## LOC100796140 – Outer envelope pore protein 16, chloroplastic, Glycine max

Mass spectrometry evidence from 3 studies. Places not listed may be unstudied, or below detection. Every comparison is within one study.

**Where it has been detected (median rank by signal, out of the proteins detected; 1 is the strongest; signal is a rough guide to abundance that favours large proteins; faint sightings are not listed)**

leaf (Glycine max with Tetranychus urticae)	#570 of 840 (1 study)
leaf	#2400 of 7200 (1 study)
root	#3800 of 5500 (1 study)